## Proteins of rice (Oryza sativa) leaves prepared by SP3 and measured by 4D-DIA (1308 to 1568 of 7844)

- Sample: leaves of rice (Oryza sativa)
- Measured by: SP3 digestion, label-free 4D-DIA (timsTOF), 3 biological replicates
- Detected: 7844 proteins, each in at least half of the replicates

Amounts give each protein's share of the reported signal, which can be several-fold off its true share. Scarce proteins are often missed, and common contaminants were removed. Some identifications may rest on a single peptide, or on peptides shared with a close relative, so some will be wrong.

| Rank | Gene name | Accession | Name | Share (%) |
| --- | --- | --- | --- | --- |
| 1308 | LOC_Os11g07830 | A3C983 | Dirigent protein | 0.014 |
| 1309 | OsJ_24922 | B9FY56 | SUMO-activating enzyme subunit | 0.014 |
| 1310 | OsJ_06940 | B9F0A5 | quinol--cytochrome-c reductase | 0.014 |
| 1311 | LOC_Os11g07670 | A0A0P0XZC1 | Dirigent protein | 0.014 |
| 1312 | OsJ_17229 | B9FMM1 | MPN domain-containing protein | 0.014 |
| 1313 | Os01g0815800 | B9ETV8 | 60S ribosomal protein L24 | 0.014 |
| 1314 | Os08g0482700 | A0A0P0XH22 | Blue copper protein | 0.014 |
| 1315 | EFTS | Q6ZJS7 | Elongation factor Ts, mitochondrial | 0.014 |
| 1316 | Os04g0376500 | A3AT08 | Eukaryotic translation initiation factor 3 subunit H | 0.014 |
| 1317 | NIP2-1 | Q6Z2T3 | Aquaporin NIP2-1 | 0.014 |
| 1318 | HSP81-2 | Q69QQ6 | Heat shock protein 81-2 | 0.014 |
| 1319 | GER3 | Q6YZA9 | Germin-like protein 8-2 | 0.014 |
| 1320 | Os01g0667200 | A0A0P0V6E8 | Glyoxalase II | 0.014 |
| 1321 | Os04g0688500 | A3AYW0 | Peroxidase | 0.014 |
| 1322 | Os05g0392700 | B9FI34 | Os05g0392700 protein | 0.014 |
| 1323 | Os04g0532100 | Q0JBH1 | OSJNBa0081C01.23 protein | 0.014 |
| 1324 | Os05g0100800 | B9FK00 | Os05g0100800 protein | 0.014 |
| 1325 | Os02g0184900 | Q0E3B2 | Cytochrome P450 | 0.014 |
| 1326 | Os01g0799900 | A0A0N7KDW9 | Latex-abundant protein | 0.014 |
| 1327 | HCT2 | Q6K638 | Hydroxycinnamoyltransferase 2 | 0.014 |
| 1328 | Os01g0217800 | A0A0P0V051 | Os01g0217800 protein | 0.013 |
| 1329 | Os09g0482780 | A0A0P0XPS8 | Os09g0482780 protein | 0.013 |
| 1330 | RGP1 | P25766 | Ras-related protein RGP1 | 0.013 |
| 1331 | Os01g0962400 | Q94DM8 | Ubiquitin-fold modifier 1 | 0.013 |
| 1332 | RUB1/RUB2 | P0C030 | Ubiquitin-NEDD8-like protein RUB1 | 0.013 |
| 1333 | OsJ_04740 | A3A1G6 | Uncharacterized protein | 0.013 |
| 1334 | Os04g0306400 | A3AS68 | ribose-5-phosphate isomerase | 0.013 |
| 1335 | OsJ_33112 | B9G9L5 | 4-coumarate--CoA ligase | 0.013 |
| 1336 | Os09g0491772 | A0A0P0XPB1 | Os09g0491772 protein | 0.013 |
| 1337 | OSJNBa0014G15.29 | A0A0P0W2W5 | Threonine dehydratase | 0.013 |
| 1338 | Os05g0553700 | A0A0P0WQ70 | Os05g0553700 protein | 0.013 |
| 1339 | ABCB25 | Q9FNU2 | ABC transporter B family member 25 | 0.013 |
| 1340 | AMI1 | Q7XTK3 | Amidase 1 | 0.013 |
| 1341 | Os04g0308500 | A3AS82 | OSJNBa0024J22.15 protein | 0.013 |
| 1342 | P0451H06.101 | Q0J6I6 | Polyadenylate-binding protein | 0.013 |
| 1343 | OsJ_07384 | A3A8P2 | Uncharacterized protein | 0.013 |
| 1344 | OsJ_18465 | A0A8J8YFV1 | 'putative endo-1,31,4-beta-D-glucanase | 0.013 |
| 1345 | Os09g0541900 | Q0IZY4 | 26S proteasome non-ATPase regulatory subunit 3 | 0.013 |
| 1346 | B1045B05.39-1 | A0A0P0XPA6 | NADPH oxidoreductase homolog | 0.013 |
| 1347 | OsJ_23193 | B9FVM6 | ubiquitinyl hydrolase 1 | 0.013 |
| 1348 | Os10g0436800 | A0A0P0XV01 | NAD(P)H dehydrogenase (quinone) | 0.013 |
| 1349 | Os01g0843300 | A0A0N7KE18 | Mitochondrial Rho GTPase | 0.013 |
| 1350 | OSJNBb0027B08.3 | Q0DM27 | Coat protein complex II (COPII) component | 0.013 |
| 1351 | Os01g0867700 | A0A0P0VAR6 | Protein YIP | 0.013 |
| 1352 | Os07g0150100 | A0A0P0X2S7 | ERD4 protein | 0.013 |
| 1353 | OsJ_00202 | A0A9K3Y835 | Bowman Birk trypsin inhibitor | 0.013 |
| 1354 | Os02g0205200 | B9F3X8 | Os02g0205200 protein | 0.013 |
| 1355 | OsJ_09142 | B9FAE7 | AP-2 complex subunit alpha | 0.013 |
| 1356 | Os09g0422000 | A0A0P0XLX4 | Hydroxycinnamoyl transferase | 0.013 |
| 1357 | OsJ_20703 | A0A8J8YH07 | fructokinase | 0.013 |
| 1358 | OsJ_25204 | B9FUC3 | 4-alpha-glucanotransferase | 0.013 |
| 1359 | OsJ_10181 | B9F6U6 | Glutamine amidotransferase domain-containing protein | 0.013 |
| 1360 | BIG | A0A3R5SQC7 | Auxin transport protein BIG | 0.013 |
| 1361 | Os03g0841700 | A0A8J8YAG9 | Prohibitin | 0.013 |
| 1362 | Os04g0119400 | Q7XTJ3 | Pyruvate dehydrogenase E1 component subunit alpha-3, chloroplastic | 0.013 |
| 1363 | OsJ_05035 | B9F1R2 | RNA helicase | 0.013 |
| 1364 | Os12g0210400 | Q0IPE6 | Os12g0210400 protein | 0.013 |
| 1365 | OsJ_13596 | A3AQD6 | OSJNBb0089K24.3 protein | 0.013 |
| 1366 | Os02g0194800 | A0A0P0VG08 | TBCC domain-containing protein 1 | 0.013 |
| 1367 | Os10g0205200 | Q8S625 | Ubiquitin-fold modifier-conjugating enzyme 1 | 0.013 |
| 1368 | OJ1641_C04.124-1 | A3BGX5 | Eukaryotic translation initiation factor 3 subunit E | 0.013 |
| 1369 | Os10g0189100 | A0A8J8YD12 | phosphoglucomutase (alpha-D-glucose-1,6-bisphosphate-dependent) | 0.013 |
| 1370 | Os02g0321900 | A0A0N7KF69 | Ribosomal protein | 0.013 |
| 1371 | STT3B | Q7XQ88 | Dolichyl-diphosphooligosaccharide--protein glycosyltransferase subunit STT3B | 0.013 |
| 1372 | Os09g0394900 | Q0J1Y0 | Annexin | 0.013 |
| 1373 | Os08g0502400 | Q6ZFJ0 | Os08g0502400 protein | 0.013 |
| 1374 | Os12g0538900 | B9GDJ7 | Os12g0538900 protein | 0.013 |
| 1375 | OsJ_25262 | A3BMJ5 | Ras-related protein RABA5a | 0.013 |
| 1376 | GF14A | Q84J55 | 14-3-3-like protein GF14-A | 0.013 |
| 1377 | Os01g0104400 | A0A0P0UXM9 | Os01g0104400 protein | 0.013 |
| 1378 | Os06g0665100 | A3BED8 | Dreg-2 like protein | 0.013 |
| 1379 | UREG | Q6AUF3 | Urease accessory protein G | 0.013 |
| 1380 | Os08g0549300 | A3BVI2 | Acyl carrier protein | 0.013 |
| 1381 | ARD2 | Q10RE5 | Acireductone dioxygenase 2 | 0.013 |
| 1382 | AGO4B | Q0JF58 | Protein argonaute 4B | 0.013 |
| 1383 | LOC_Os10g35070 | A0A5S6RCE6 | Alpha-galactosidase | 0.013 |
| 1384 | PDIL2-2 | Q942L2 | Protein disulfide isomerase-like 2-2 | 0.013 |
| 1385 | PPT1 | Q69VR7 | Phosphoenolpyruvate/phosphate translocator 1, chloroplastic | 0.013 |
| 1386 | Os08g0530000 | A0A0P0XIQ3 | Uridine kinase | 0.013 |
| 1387 | Os04g0206700 | Q0JES8 | Glycosyltransferase | 0.013 |
| 1388 | GLU2 | Q84R49 | Endoglucanase 10 | 0.013 |
| 1389 | OsJ_01342 | B9EVK2 | Peptidyl-prolyl cis-trans isomerase | 0.013 |
| 1390 | UAM2 | Q7FAY6 | Probable inactive UDP-arabinopyranose mutase 2 | 0.013 |
| 1391 | Os08g0464000 | Q6YUA7 | Os08g0464000 protein | 0.013 |
| 1392 | Os02g0185200 | A0A0P0VFJ2 | Cytochrome P450 | 0.013 |
| 1393 | MST3 | Q7EZD7 | Sugar transport protein MST3 | 0.013 |
| 1394 | OSJNBa0091D06.15 | Q7XQQ7 | Elongation factor G, mitochondrial | 0.013 |
| 1395 | Os04g0482800 | A0A0P0WBM0 | Os04g0482800 protein | 0.013 |
| 1396 | Os06g0728000 | B9FR00 | HMGB1 | 0.013 |
| 1397 | Os02g0653800 | B9F1F0 | GTP-binding protein YPTM2 | 0.013 |
| 1398 | OsJ_00311 | A2ZP31 | Uncharacterized protein | 0.013 |
| 1399 | Os02g0717400 | A0A0P0VNZ1 | Clustered mitochondria protein homolog | 0.013 |
| 1400 | CYP74A1 | Q7Y0C8 | Allene oxide synthase 1, chloroplastic | 0.013 |
| 1401 | Os01g0586600 | Q0JLN6 | Os01g0586600 protein | 0.013 |
| 1402 | Os01g0125800 | Q7F5T9 | 66 kDa stress protein | 0.013 |
| 1403 | OJ1217_C01.10 | Q5Z876 | Proteasome activator subunit 4-like | 0.013 |
| 1404 | PDIL2-3 | Q67UF5 | Protein disulfide isomerase-like 2-3 | 0.013 |
| 1405 | SAPK2 | Q0D4J7 | Serine/threonine-protein kinase SAPK2 | 0.013 |
| 1406 | OsJ_12333 | B9FB70 | GTP-binding protein | 0.013 |
| 1407 | OsJ_35620 | A0A8J8XLG4 | Enoyl reductase (ER) domain-containing protein | 0.013 |
| 1408 | Os02g0137200 | Q6YXY5 | Os02g0137200 protein | 0.013 |
| 1409 | Os01g0377700 | Q9AS33 | NPL4-like protein | 0.013 |
| 1410 | PP2A3 | Q0E2S4 | Serine/threonine-protein phosphatase PP2A-3 catalytic subunit | 0.013 |
| 1411 | Os05g0395000 | A0A0P0WM01 | Os05g0395000 protein | 0.013 |
| 1412 | Os05g0501700 | Q0DGY7 | Os05g0501700 protein | 0.013 |
| 1413 | FACE1 | Q6EPN8 | CAAX prenyl protease 1 homolog | 0.013 |
| 1414 | Os03g0296400 | A0A8J8YMS4 | Os03g0296400 protein | 0.013 |
| 1415 | Os10g0159700 | Q0IYU9 | Os10g0159700 protein | 0.013 |
| 1416 | Os08g0543400 | Q6ZBI7 | Os08g0543400 protein | 0.013 |
| 1417 | CYL1 | Q6ZIF9 | Cyclase-like protein 1 | 0.013 |
| 1418 | RAN1 | Q7F7I7 | GTP-binding nuclear protein Ran-1 | 0.013 |
| 1419 | OsJ_26867 | B9G0A2 | Anaphase-promoting complex subunit 4-like WD40 domain-containing protein | 0.013 |
| 1420 | Os12g0210800 | Q0IPE5 | 3-deoxy-8-phosphooctulonate synthase | 0.013 |
| 1421 | Os01g0953600 | Q941Z0 | Probable NADPH:quinone oxidoreductase 1 | 0.012 |
| 1422 | CARM1 | Q7XI75 | Probable histone-arginine methyltransferase CARM1 | 0.012 |
| 1423 | OJ1753_E03.112 | B9FX93 | Beta-alanine synthases | 0.012 |
| 1424 | Os06g0215300 | Q0DDM2 | Aminopeptidase C | 0.012 |
| 1425 | Os03g0801600 | A3ANQ3 | Vacuolar protein sorting-associated protein 35 | 0.012 |
| 1426 | Os09g0505700 | Q9SE42 | Ribulose-phosphate 3-epimerase, cytoplasmic isoform | 0.012 |
| 1427 | OsJ_34487 | A3CCY6 | Barwin domain-containing protein | 0.012 |
| 1428 | LOC_Os03g25940 | Q10KP4 | Cys/Met metabolism PLP-dependent enzyme family protein, expressed | 0.012 |
| 1429 | P0426D06.18 | Q657P0 | Protein translocase subunit SecA | 0.012 |
| 1430 | Os03g0322500 | B9F873 | Os03g0322500 protein | 0.012 |
| 1431 | OsJ_28104 | B9G207 | ubiquitinyl hydrolase 1 | 0.012 |
| 1432 | OsJ_32483 | A0A8J8YKK3 | Nucleic acid binding protein | 0.012 |
| 1433 | OJ1015F07.17 | A0A0P0VSI9 | Endosperm specific protein | 0.012 |
| 1434 | RPL18A | Q943F3 | Large ribosomal subunit protein eL20 | 0.012 |
| 1435 | Os01g0851700 | A0A0P0VAE5 | Alpha-1,4 glucan phosphorylase | 0.012 |
| 1436 | P0452F10.23-1 | A0A979HJ95 | D-isomer specific 2-hydroxyacid dehydrogenase | 0.012 |
| 1437 | OsJ_25435 | B9FUN6 | Peptidase A1 domain-containing protein | 0.012 |
| 1438 | Os11g0306400 | Q0IT54 | Os11g0306400 protein | 0.012 |
| 1439 | Os05g0136900 | Q0DKX8 | Os05g0136900 protein | 0.012 |
| 1440 | OJ1567_G09.119 | Q0D935 | 60S ribosomal protein | 0.012 |
| 1441 | Os08g0103500 | A0A0P0XB29 | MAP3K-like protein | 0.012 |
| 1442 | SLY1 | Q851W1 | SEC1 family transport protein SLY1 | 0.012 |
| 1443 | Os08g0248900 | Q6YW27 | ADP-ribosylation factor-like protein 1 | 0.012 |
| 1444 | OsJ_00315 | A2ZP36 | Uncharacterized protein | 0.012 |
| 1445 | Os09g0453800 | A0A0P0XMX9 | Os09g0453800 protein | 0.012 |
| 1446 | Os12g0502200 | A3CHM3 | Os12g0502200 protein | 0.012 |
| 1447 | OsJ_31541 | B9G5S1 | NADP-dependent oxidoreductase domain-containing protein | 0.012 |
| 1448 | OsJ_11898 | B9FA12 | DNA-directed RNA polymerase subunit beta | 0.012 |
| 1449 | Os09g0514600 | A0A0P0XQ29 | Os09g0514600 protein | 0.012 |
| 1450 | OsJ_17132 | B9FHD6 | Cullin family profile domain-containing protein | 0.012 |
| 1451 | ETFB | Q7F9U3 | Electron transfer flavoprotein subunit beta, mitochondrial | 0.012 |
| 1452 | GER7 | Q10BU2 | Germin-like protein 3-7 | 0.012 |
| 1453 | OJ1607A12.5 | Q7G6Z6 | Glutathione reductase | 0.012 |
| 1454 | OSJNBa0068L06.8 | A0A0P0W5Z0 | OSJNBa0068L06.8 protein | 0.012 |
| 1455 | OJ1118_G09.114 | B9FV71 | Blue copper-binding protein-like | 0.012 |
| 1456 | Os12g0204500 | Q0IPG8 | Os12g0204500 protein | 0.012 |
| 1457 | Os09g0525900 | A0A0P0XPA1 | RHOMBOID-like protein | 0.012 |
| 1458 | CINV1 | Q69T31 | Cytosolic invertase 1 | 0.012 |
| 1459 | Os01g0276700 | A0A0N7KCR5 | Pyruvate kinase | 0.012 |
| 1460 | Os01g0946500 | A0A5S6RDN2 | Os01g0946500 protein | 0.012 |
| 1461 | OsJ_10467 | B9F7T3 | 6-phosphofructo-2-kinase domain-containing protein | 0.012 |
| 1462 | Os04g0550500 | A0A0P0WD77 | OSJNBb0034G17.8 protein | 0.012 |
| 1463 | OJ1643_A10.33-1 | B9F192 | Carboxypeptidase | 0.012 |
| 1464 | PBC1 | Q9LST7 | Proteasome subunit beta type-3 | 0.012 |
| 1465 | OsJ_20598 | B9FS72 | PPIase cyclophilin-type domain-containing protein | 0.012 |
| 1466 | OsJ_36365 | A0A8J8Y9B6 | Metalloenzyme domain-containing protein | 0.012 |
| 1467 | Os01g0600000 | A0A8J8YRC6 | Os01g0600000 protein | 0.012 |
| 1468 | OJ1003_F05.23 | A0A0P0VGB3 | ADP,ATP carrier protein | 0.012 |
| 1469 | OsJ_15196 | A0A8J8XLC9 | Isopropylmalate dehydrogenase-like domain-containing protein | 0.012 |
| 1470 | Os04g0382300 | A0A0P0W9T3 | OSJNBa0072D21.10 protein | 0.012 |
| 1471 | P0458E05.23-1 | A0A979HL75 | 5-oxoprolinase | 0.012 |
| 1472 | Os07g0573800 | Q69WJ9 | Os07g0573800 protein | 0.012 |
| 1473 | OsJ_23425 | B9FVZ7 | Uncharacterized protein | 0.012 |
| 1474 | OsJ_18647 | B9FIZ2 | Uncharacterized protein | 0.012 |
| 1475 | Os02g0562300 | B9F0L0 | Calmodulin-binding protein | 0.012 |
| 1476 | OsJ_08332 | B9F2X6 | Nucleoprotein TPR/MLP1 domain-containing protein | 0.012 |
| 1477 | Os02g0690700 | A3AAA5 | Clathrin coat assembly protein AP50 | 0.012 |
| 1478 | MTK2 | Q7XR60 | Methylthioribose kinase 2 | 0.012 |
| 1479 | Os01g0743300 | A0A0P0V816 | Os01g0743300 protein | 0.012 |
| 1480 | Os09g0553600 | Q0IZS0 | Nicotinate-nucleotide pyrophosphorylase [carboxylating], chloroplastic | 0.012 |
| 1481 | OsJ_17636 | A0A8J8Y3M6 | Glutathione synthetase | 0.012 |
| 1482 | ETFA | Q75LJ3 | Electron transfer flavoprotein subunit alpha, mitochondrial | 0.012 |
| 1483 | Os03g0223700 | A0A8J8Y3K8 | Os03g0223700 protein | 0.012 |
| 1484 | Os12g0407500 | Q0INR2 | Os12g0407500 protein | 0.012 |
| 1485 | OsJ_17355 | B9FI80 | Acyl-coenzyme A oxidase | 0.012 |
| 1486 | PRX74 | P37834 | Peroxidase 1 | 0.012 |
| 1487 | OsJ_01305 | B9EV82 | magnesium-protoporphyrin IX monomethyl ester (oxidative) cyclase | 0.012 |
| 1488 | OsJ_31311 | Q8S7J1 | NAD(P)H-hydrate epimerase | 0.012 |
| 1489 | OsJ_15609 | B9FGD1 | Elongation factor G, chloroplastic | 0.012 |
| 1490 | UMPS2 | Q8RZA1 | Uridine 5'-monophosphate synthase | 0.012 |
| 1491 | OsJ_20234 | B9FRN8 | AB hydrolase-1 domain-containing protein | 0.012 |
| 1492 | UBC5A | Q8S920 | Ubiquitin-conjugating enzyme E2 5A | 0.012 |
| 1493 | LOC_Os03g27320 | Q10KB1 | Transthyretin family protein, expressed | 0.012 |
| 1494 | Os01g0723600 | Q8S2E5 | Ribose-phosphate pyrophosphokinase 3, chloroplastic | 0.012 |
| 1495 | Os05g0357600 | B9FP43 | GTP binding protein | 0.012 |
| 1496 | OsJ_21230 | B9FT36 | Translation initiation factor eIF2B subunit gamma | 0.012 |
| 1497 | TPR1 | Q5NBT9 | Protein TPR1 | 0.012 |
| 1498 | Os05g0400400 | A0A0P0WM24 | Complex III subunit 9 | 0.012 |
| 1499 | OsJ_14075 | B9FE54 | Amine oxidase | 0.012 |
| 1500 | Os01g0880300 | A0A0P0VB54 | Pectinesterase | 0.012 |
| 1501 | OsJ_20552 | B9FS50 | Uncharacterized protein | 0.012 |
| 1502 | Os11g0116400 | A3C801 | Os11g0116400 protein | 0.012 |
| 1503 | BADH1 | O24174 | Betaine aldehyde dehydrogenase 1 | 0.012 |
| 1504 | P0594D10.112 | B9FU97 | AP-4 complex subunit mu-1 | 0.012 |
| 1505 | OsJ_35924 | B9GCX0 | HECT-type E3 ubiquitin transferase | 0.012 |
| 1506 | Os09g0338400 | A3BXP3 | cysteine desulfurase | 0.012 |
| 1507 | Os04g0685300 | A0A0P0WGT5 | OSJNBa0088H09.15 protein | 0.012 |
| 1508 | OsJ_05390 | A3A366 | FAD/NAD(P)-binding domain-containing protein | 0.012 |
| 1509 | Os04g0674400 | Q7XQ97 | Anamorsin homolog 1 | 0.012 |
| 1510 | IRL3 | Q7XK44 | Plant intracellular Ras-group-related LRR protein 3 | 0.012 |
| 1511 | Os08g0273300 | A3BRE9 | Os08g0273300 protein | 0.012 |
| 1512 | B1026E06.27 | Q5Z589 | Glucosyltransferase-3 | 0.012 |
| 1513 | Os08g0484500 | Q0J4W9 | Phospho-2-dehydro-3-deoxyheptonate aldolase | 0.012 |
| 1514 | Os03g0694900 | A0A0N7KHV5 | valine--tRNA ligase | 0.012 |
| 1515 | Os11g0539200 | A3CC13 | Xyloglucan endotransglucosylase/hydrolase | 0.012 |
| 1516 | Os05g0461300 | A0A0P0WN94 | GTP-binding protein | 0.012 |
| 1517 | HXK7 | Q1WM16 | Hexokinase-7 | 0.012 |
| 1518 | LOC_Os11g14910 | A3CA99 | Os11g0255500 protein | 0.012 |
| 1519 | Os09g0373000 | A0A0P0XLX9 | Mitochondrial pyruvate carrier | 0.012 |
| 1520 | Os08g0191200 | A0A0N7KPE2 | phosphoribosylamine--glycine ligase | 0.012 |
| 1521 | P0524G08.123 | B9F8X1 | Trafficking protein particle complex subunit | 0.012 |
| 1522 | Os08g0547100 | Q6Z9C3 | Probable 6-phosphogluconolactonase 3, chloroplastic | 0.011 |
| 1523 | NSHB2 | O04985 | Anaerobic nitrite reductase NSHB2 | 0.011 |
| 1524 | OsJ_10086 | B9F6P5 | Translocase of chloroplast | 0.011 |
| 1525 | Os07g0191000 | Q0D817 | histidinol-phosphatase | 0.011 |
| 1526 | Os06g0468400 | A0A0N7KM37 | Os06g0468400 protein | 0.011 |
| 1527 | Os04g0487200 | A0A0P0WC07 | OJ991113_30.7 protein | 0.011 |
| 1528 | Os03g0313600 | Q0DSE5 | Adenylosuccinate lyase | 0.011 |
| 1529 | OsJ_11205 | B9F8X9 | Ubiquinone biosynthesis protein | 0.011 |
| 1530 | OSJNBb0034P05.1 | A3AJF4 | Expressed protein | 0.011 |
| 1531 | GLP2/GER6 | Q6YZ97 | Germin-like protein 8-10 | 0.011 |
| 1532 | Os08g0178700 | A0A0P0XCH7 | Diacylglycerol kinase | 0.011 |
| 1533 | Os12g0468600 | A0A8J8YNE9 | Os12g0468600 protein | 0.011 |
| 1534 | Os09g0297100 | A3BX32 | Os09g0297100 protein | 0.011 |
| 1535 | OsJ_27412 | A0A8J8XQX5 | NADH-ubiquinone oxidoreductase 21kDa subunit N-terminal domain-containing protein | 0.011 |
| 1536 | Os02g0302700 | A0A0P0VI38 | Nicotianamine aminotransferase A | 0.011 |
| 1537 | OsJ_10151 | B9F6T2 | EF-hand domain-containing protein | 0.011 |
| 1538 | OsJ_26663 | B9FZZ2 | Uncharacterized protein | 0.011 |
| 1539 | OSJNBb0015I11.25 | A0A5S6R8C2 | glutathione transferase | 0.011 |
| 1540 | OSJNBa0010D22.28 | A3AJZ8 | Inositol-1-monophosphatase | 0.011 |
| 1541 | AT5 | Q0DJH7 | Acyl transferase 5 | 0.011 |
| 1542 | OsJ_04870 | A0A8U0WP70 | Actin | 0.011 |
| 1543 | U2AF65B | Q2QZL4 | Splicing factor U2af large subunit B | 0.011 |
| 1544 | AOC | Q75KD7 | Allene oxide cyclase, chloroplastic | 0.011 |
| 1545 | Os01g0941200 | A0A8J8XIS9 | Endo-1,3-beta-glucanase | 0.011 |
| 1546 | LOC_Os11g07470 | Q2R9V2 | Expressed protein | 0.011 |
| 1547 | Os06g0614300 | Q0DAY2 | TBCC domain-containing protein 1 | 0.011 |
| 1548 | Os05g0346100 | B9FP09 | Os05g0346100 protein | 0.011 |
| 1549 | Os05g0134700 | A0A0P0WHP1 | Peroxidase | 0.011 |
| 1550 | UAH | Q2QMN7 | Ureidoglycolate hydrolase | 0.011 |
| 1551 | Os11g0525200 | Q0ISG1 | Os11g0525200 protein | 0.011 |
| 1552 | OsJ_17775 | B9FJL5 | Single-stranded DNA binding protein Ssb-like OB fold domain-containing protein | 0.011 |
| 1553 | OSJNBa0075J06.7 | Q6F2P3 | non-specific serine/threonine protein kinase | 0.011 |
| 1554 | CPK24 | Q53P85 | Calcium-dependent protein kinase 24 | 0.011 |
| 1555 | Os01g0720300 | B9EZ64 | Os01g0720300 protein | 0.011 |
| 1556 | OsJ_18487 | B9FID1 | Manganese-transporting ATPase PDR2 | 0.011 |
| 1557 | Os04g0125700 | A0A0P0W6A2 | non-specific serine/threonine protein kinase | 0.011 |
| 1558 | B1099D03.28 | Q5N8R3 | phosphoribosylformylglycinamidine synthase | 0.011 |
| 1559 | Os03g0333300 | A0A8J8Y2P5 | Os03g0333300 protein | 0.011 |
| 1560 | CYN | Q9FWK4 | Cyanate hydratase | 0.011 |
| 1561 | Os06g0215400 | A0A0P0WUJ4 | Aminopeptidase C | 0.011 |
| 1562 | ACBP6 | Q75LJ4 | Acyl-CoA-binding domain-containing protein 6 | 0.011 |
| 1563 | Os02g0773300 | A0A0P0VQ66 | Os02g0773300 protein | 0.011 |
| 1564 | Os02g0506500 | Q6K6K7 | Ubiquitin-like modifier-activating enzyme 5 | 0.011 |
| 1565 | Os06g0196300 | P0C5D5 | Peroxiredoxin Q, chloroplastic | 0.011 |
| 1566 | 60SP0 | P41095 | Large ribosomal subunit protein uL10 | 0.011 |
| 1567 | OsJ_26137 | B9FZ73 | Transmembrane 9 superfamily member | 0.011 |
| 1568 | P0519E12.121 | A0A0P0X911 | Os07g0632700 protein | 0.011 |